## TG 14:0_38:5

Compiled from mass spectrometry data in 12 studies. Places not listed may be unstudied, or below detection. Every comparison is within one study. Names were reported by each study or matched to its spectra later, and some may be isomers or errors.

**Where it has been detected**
- blood plasma (Homo sapiens): 4 studies
- blood serum (Homo sapiens): 1 study
- umbilical cord blood plasma (Homo sapiens): 1 study
- MCF-7 cells (Homo sapiens): 1 study
- T-47D cells (Homo sapiens): 1 study
- A549 cells (Homo sapiens): 1 study
- bone marrow-derived macrophages (Mus musculus): 1 study
- blood plasma (Mus musculus): 1 study
- liver (Mus musculus): 1 study
- white adipose tissue (Myotis lucifugus): 1 study

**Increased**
- long-chain triglyceride ketogenic diet vs control diet [plasma of mice bearing A375 human melanoma xenografts]: 1.8-fold (n=11)
- LCT-MCT ketogenic diet vs control diet [plasma of mice bearing A375 human melanoma xenografts]: 1.7-fold (n=10)
- long-chain triglyceride ketogenic diet vs control diet [plasma of mice bearing WM3000 human melanoma xenografts]: 2.5-fold (n=12)
- LCT-MCT ketogenic diet vs control diet [plasma of mice bearing WM3000 human melanoma xenografts]: 2.7-fold (n=12); this study has 2 more such comparisons
- TLR2 ligand (48 h) vs no ligand, both preloaded with acetylated LDL [bone marrow-derived macrophages from male C57BL/6J mice]: 2-fold (n=4)
- TLR3 ligand (48 h) vs no ligand, both preloaded with acetylated LDL [bone marrow-derived macrophages from male C57BL/6J mice]: 6.5-fold (n=4)
- TLR4 ligand (48 h) vs no ligand, both preloaded with acetylated LDL [bone marrow-derived macrophages from male C57BL/6J mice]: 8.8-fold (n=4)
- TLR7 ligand (48 h) vs no ligand, both preloaded with acetylated LDL [bone marrow-derived macrophages from male C57BL/6J mice]: 7.5-fold (n=4)
- TLR9 ligand (48 h) vs no ligand, both preloaded with acetylated LDL [bone marrow-derived macrophages from male C57BL/6J mice]: 1.9-fold (n=4)
- TLR3 ligand (24 h) vs untreated [bone marrow-derived macrophages differentiated in culture from C57BL/6J mice]: 3.3-fold (n=4)
- TLR4 ligand (24 h) vs untreated [bone marrow-derived macrophages differentiated in culture from C57BL/6J mice]: 1.9-fold (n=4)
- giredestrant (7 days) vs DMSO [human MCF-7 breast cancer cells]: 1.5-fold (n=4)
- giredestrant (1 nM, 7 days) vs DMSO [human MCF-7 breast cancer cells]: 2.3-fold (n=4)
- giredestrant plus palbociclib (7 days) vs DMSO [human MCF-7 breast cancer cells]: 5.5-fold (n=4)
- giredestrant (1 nM, 7 days) vs DMSO [human T-47D breast cancer cells]: 1.9-fold (n=4)
- giredestrant plus palbociclib (7 days) vs DMSO [human T-47D breast cancer cells]: 1.9-fold (n=4)